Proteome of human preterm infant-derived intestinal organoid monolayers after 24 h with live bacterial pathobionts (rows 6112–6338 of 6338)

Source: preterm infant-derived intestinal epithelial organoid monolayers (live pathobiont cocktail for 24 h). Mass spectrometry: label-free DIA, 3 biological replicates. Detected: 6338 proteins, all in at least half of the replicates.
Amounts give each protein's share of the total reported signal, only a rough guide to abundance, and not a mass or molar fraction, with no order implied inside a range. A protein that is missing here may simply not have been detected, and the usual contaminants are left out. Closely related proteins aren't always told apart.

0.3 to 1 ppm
  Arylacetamide deacetylase (AADAC)
  Acyl-CoA-binding domain-containing protein 6 (ACBD6)
  Alpha-actinin-2 (ACTN2)
  Disintegrin and metalloproteinase domain-containing protein 8 (ADAM8)
  Adipogenesis regulatory factor (ADIRF)
  Adenylosuccinate synthetase isozyme 1 (ADSS1)
  Cytosolic carboxypeptidase 1 (AGTPBP1)
  Anaphase-promoting complex subunit 1 (ANAPC1)
  DNA dC->dU-editing enzyme APOBEC-3F (APOBEC3F)
  Apolipoprotein B receptor (APOBR)
  ASNSD1 upstream open reading frame protein (ASDURF)
  Autism susceptibility gene 2 protein (AUTS2)
  Cell death regulator Aven (AVEN)
  Beta-1,3-galactosyltransferase 6 (B3GALT6)
  B-cell CLL/lymphoma 9-like protein (BCL9L)
  Biorientation of chromosomes in cell division protein 1-like 1 (BOD1L1)
  Bromodomain-containing protein 7 (BRD7)
  Uncharacterized protein C11orf52 (C11orf52)
  UPF0690 protein C1orf52 (C1orf52)
  Splicing factor C9orf78 (C9orf78)
  Carbonic anhydrase 1 (CA1)
  Caspase recruitment domain-containing protein 6 (CARD6)
  Caveolae-associated protein 1 (CAVIN1)
  Coiled-coil domain-containing protein 34 (CCDC34)
  Cell cycle progression protein 1 (CCPG1)
  C-C chemokine receptor-like 2 (CCRL2)
  Serine-rich coiled-coil domain-containing protein 1 (CCSER1)
  Serine-rich coiled-coil domain-containing protein 2 (CCSER2)
  Translation initiation factor eIF2 assembly protein (CDC123)
  Cyclin-dependent kinase 7 (CDK7)
  Threonylcarbamoyladenosine tRNA methylthiotransferase (CDKAL1)
  Chromodomain Y-like protein (CDYL)
  Centromere protein C (CENPC)
  Cingulin-like protein 1 (CGNL1)
  Carbohydrate sulfotransferase 4 (CHST4)
  Calcium-activated chloride channel regulator 4 (CLCA4)
  Metal transporter CNNM2 (CNNM2)
  E3 ubiquitin-protein ligase COP1 (COP1)
  CREB-binding protein (CREBBP)
  CXXC-type zinc finger protein 1 (CXXC1)
  DALR anticodon-binding domain-containing protein 3 (DALRD3)
  Death-associated protein kinase 1 (DAPK1)
  Dual adapter for phosphotyrosine and 3-phosphotyrosine and 3-phosphoinositide (DAPP1)
  DDB1- and CUL4-associated factor 5 (DCAF5)
  m7GpppN-mRNA hydrolase (DCP2)
  DIS3-like exonuclease 1 (DIS3L)
  DnaJ homolog subfamily C member 16 (DNAJC16)
  Epidermal growth factor-like protein 7 (EGFL7)
  Histone-lysine N-methyltransferase EHMT1 (EHMT1)
  Histone-lysine N-methyltransferase EHMT2 (EHMT2)
  Ephrin type-A receptor 1 (EPHA1)
  Protein phosphatase EYA3 (EYA3)
  Protein FAM118B (FAM118B)
  Protein FAM210B, mitochondrial (FAM210B)
  Protein FAM219B (FAM219B)
  Protein FAM234B (FAM234B)
  F-box/LRR-repeat protein 4 (FBXL4)
  FH1/FH2 domain-containing protein 1 (FHOD1)
  Fos-related antigen 2 (FOSL2)
  Fibroblast growth factor receptor substrate 2 (FRS2)
  Follistatin-related protein 3 (FSTL3)
  Glucokinase regulatory protein (GCKR)
  Germ cell-less protein-like 1 (GMCL1)
  G protein-coupled receptor kinase 5 (GRK5)
  HMG box-containing protein 1 (HBP1)
  Protein HEXIM2 (HEXIM2)
  Serine protease HTRA1 (HTRA1)
  Intercellular adhesion molecule 1 (ICAM1)
  Insulin-like growth factor-binding protein 4 (IGFBP4)
  Protein turtle homolog A (IGSF9)
  Integrator complex subunit 14 (INTS14)
  Interferon regulatory factor 2 (IRF2)
  Potassium voltage-gated channel subfamily KQT member 1 (KCNQ1)
  BTB/POZ domain-containing adapter for CUL3-mediated RhoA degradation protein 3 (KCTD10)
  Lysine-specific histone demethylase 2 (KDM1B)
  Lysine-specific demethylase 6A (KDM6A)
  Kelch-like ECH-associated protein 1 (KEAP1)
  Uncharacterized protein KIAA0930 (KIAA0930)
  Kinesin-like protein KIFC3 (KIFC3)
  Ligand-dependent nuclear receptor corepressor-like protein (LCORL)
  Protein lin-54 homolog (LIN54)
  Leucine-rich repeat-containing protein 66 (LRRC66)
  Latent-transforming growth factor beta-binding protein 3 (LTBP3)
  Leucine zipper putative tumor suppressor 3 (LZTS3)
  Melanoma-associated antigen D1 (MAGED1)
  Dual specificity mitogen-activated protein kinase kinase 5 (MAP2K5)
  E3 ubiquitin-protein ligase MARCHF6 (MARCHF6)
  Microtubule-associated serine/threonine-protein kinase 4 (MAST4)
  DNA replication licensing factor MCM6 (MCM6)
  Midasin (MDN1)
  Multiple epidermal growth factor-like domains protein 9 (MEGF9)
  eEF1A lysine and N-terminal methyltransferase (METTL13)
  E3 ubiquitin-protein ligase MIB1 (MIB1)
  Mortality factor 4-like protein 1 (MORF4L1)
  Metallothionein-1E (MT1E)
  Metallothionein-1M (MT1M)
  Mucin-1 (MUC1)
  Mucin-5B (MUC5B)
  NEDD4-binding protein 1 (N4BP1)
  Arylamine N-acetyltransferase 2 (NAT2)
  Nibrin (NBN)
  Next to BRCA1 gene 1 protein (NBR1)
  Condensin complex subunit 2 (NCAPH)
  Nuclear receptor coactivator 3 (NCOA3)
  Protein kinase C-binding protein NELL1 (NELL1)
  Transcriptional repressor NF-X1 (NFX1)
  Nicotinamide/nicotinic acid mononucleotide adenylyltransferase 3 (NMNAT3)
  Nucleolar protein 16 (NOP16)
  Glucocorticoid receptor (NR3C1)
  Nuclear speckle splicing regulatory protein 1 (NSRP1)
  5-cytosine rRNA methyltransferase NSUN4 (NSUN4)
  Dehydrodolichyl diphosphate synthase complex subunit NUS1 (NUS1)
  Centriole and centriolar satellite protein OFD1 (OFD1)
  2-oxoglutarate and iron-dependent oxygenase domain-containing protein 2 (OGFOD2)
  Origin recognition complex subunit 4 (ORC4)
  Prolyl 3-hydroxylase 3 (P3H3)
  Poly [ADP-ribose] polymerase 2 (PARP2)
  Phosducin-like protein (PDCL)
  Plasmanylethanolamine desaturase 1 (PEDS1)
  Retrotransposon-derived protein PEG10 (PEG10)
  Phosphatase and actin regulator 2 (PHACTR2)
  PHD finger protein 3 (PHF3)
  Phosphatidylinositol N-acetylglucosaminyltransferase subunit Q (PIGQ)
  1-phosphatidylinositol 4,5-bisphosphate phosphodiesterase epsilon-1 (PLCE1)
  Neurabin-1 (PPP1R9A)
  Protein PRRC2B (PRRC2B)
  Proline-serine-threonine phosphatase-interacting protein 2 (PSTPIP2)
  Pentatricopeptide repeat-containing protein 1, mitochondrial (PTCD1)
  Coiled-coil domain-containing protein R3HCC1L (R3HCC1L)
  Ras GTPase-activating protein nGAP (RASAL2)
  Retinoblastoma-like protein 2 (RBL2)
  Probable RNA-binding protein 19 (RBM19)
  RNA-binding protein 34 (RBM34)
  Rabenosyn-5 (RBSN)
  RING finger and CHY zinc finger domain-containing protein 1 (RCHY1)
  DNA-binding protein REPIN1 (REPIN1)
  Ral guanine nucleotide dissociation stimulator-like 3 (RGL3)
  Serine/threonine-protein kinase RIO1 (RIOK1)
  Ribonuclease pancreatic (RNASE1)
  RING finger protein 141 (RNF141)
  E3 ubiquitin-protein ligase RNF167 (RNF167)
  mRNA-capping enzyme (RNGTT)
  Putative RNA polymerase II subunit B1 CTD phosphatase RPAP2 (RPAP2)
  Sterile alpha motif domain-containing protein 9 (SAMD9)
  SAM domain-containing protein SAMSN-1 (SAMSN1)
  Histone-lysine N-methyltransferase SETD2 (SETD2)
  SH3KBP1-binding protein 1 (SHKBP1)
  Solute carrier family 25 member 35 (SLC25A35)
  Solute carrier family 2, facilitated glucose transporter member 2 (SLC2A2)
  Structural maintenance of chromosomes protein 2 (SMC2)
  Guanine nucleotide exchange protein SMCR8 (SMCR8)
  Telomerase-binding protein EST1A (SMG6)
  U4/U6.U5 small nuclear ribonucleoprotein 27 kDa protein (SNRNP27)
  Transcription factor Sp1 (SP1)
  Transcription factor Sp3 (SP3)
  Spermatogenesis-associated serine-rich protein 2 (SPATS2)
  Serine/arginine-rich splicing factor 8 (SRSF8)
  STING ER exit protein (STEEP1)
  SURP and G-patch domain-containing protein 2 (SUGP2)
  Surfeit locus protein 6 (SURF6)
  Polycomb protein SUZ12 (SUZ12)
  Small VCP/p97-interacting protein (SVIP)
  Synaptojanin-2 (SYNJ2)
  Transcription initiation factor TFIID subunit 5 (TAF5)
  Tudor domain-containing protein 3 (TDRD3)
  AP-4 complex accessory subunit Tepsin (TEPSIN)
  Transmembrane channel-like protein 7 (TMC7)
  Endosomal/lysosomal proton channel TMEM175 (TMEM175)
  Transmembrane protein 19 (TMEM19)
  Tropomodulin-2 (TMOD2)
  Transmembrane and ubiquitin-like domain-containing protein 2 (TMUB2)
  Tumor necrosis factor alpha-induced protein 3 (TNFAIP3)
  Tumor necrosis factor alpha-induced protein 8 (TNFAIP8)
  Tumor necrosis factor receptor superfamily member 10C (TNFRSF10C)
  Trinucleotide repeat-containing gene 6A protein (TNRC6A)
  TNF receptor-associated factor 3 (TRAF3)
  Translocating chain-associated membrane protein 2 (TRAM2)
  Transcription intermediary factor 1-alpha (TRIM24)
  E3 ubiquitin-protein ligase TRIM41 (TRIM41)
  Telomerase RNA component interacting RNase (TRIR)
  tRNA dimethylallyltransferase (TRIT1)
  Protein tweety homolog 3 (TTYH3)
  Gamma-tubulin complex component 5 (TUBGCP5)
  Gamma-taxilin (TXLNG)
  Peroxisomal leader peptide-processing protease (TYSND1)
  UDP-glucuronosyltransferase 1A3 (UGT1A3)
  BRCA1-A complex subunit RAP80 (UIMC1)
  Ubiquitin carboxyl-terminal hydrolase 32 (USP32)
  Ubiquitin carboxyl-terminal hydrolase 46 (USP46)
  U3 small nucleolar RNA-associated protein 15 homolog (UTP15)
  Something about silencing protein 10 (UTP3)
  Vascular endothelial growth factor A, long form (VEGFA)
  WD repeat-containing protein 3 (WDR3)
  WD repeat-containing protein 91 (WDR91)
  WD and tetratricopeptide repeats protein 1 (WDTC1)
  Exportin-6 (XPO6)
  Zinc finger CCCH domain-containing protein 7B (ZC3H7B)
  Zinc finger MYM-type protein 3 (ZMYM3)
  Zinc finger MYND domain-containing protein 11 (ZMYND11)
  Zinc finger protein 185 (ZNF185)
  Zinc finger protein 189 (ZNF189)
  E3 SUMO-protein ligase ZNF451 (ZNF451)

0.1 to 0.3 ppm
  ATP-binding cassette sub-family C member 10 (ABCC10)
  Arf-GAP with Rho-GAP domain, ANK repeat and PH domain-containing protein 2 (ARAP2)
  Probable phospholipid-transporting ATPase IIB (ATP9B)
  BEN domain-containing protein 7 (BEND7)
  Uncharacterized protein C1orf21 (C1orf21)
  Protein CASC3 (CASC3)
  Corepressor interacting with RBPJ 1 (CIR1)
  DDB1- and CUL4-associated factor 10 (DCAF10)
  Probable ATP-dependent RNA helicase DDX52 (DDX52)
  Forkhead box protein O1 (FOXO1)
  INO80 complex subunit C (INO80C)
  Melanophilin (MLPH)
  Neurogenic locus notch homolog protein 2 (NOTCH2)
  Non-structural maintenance of chromosomes element 3 homolog (NSMCE3)
  Protein N-terminal asparagine amidohydrolase (NTAN1)
  Purkinje cell protein 4-like protein 1 (PCP4L1)
  DNA polymerase subunit gamma-2 (POLG2)
  Zinc finger protein Rlf (RLF)
  Large neutral amino acids transporter small subunit 4 (SLC43A2)
  KICSTOR complex protein SZT2 (SZT2)
  Transmembrane channel-like protein 6 (TMC6)
  Pseudouridylate synthase TRUB1 (TRUB1)
  Putative E3 ubiquitin-protein ligase UBR7 (UBR7)
  Splicing factor YJU2 (YJU2)
  Zinc finger FYVE domain-containing protein 9 (ZFYVE9)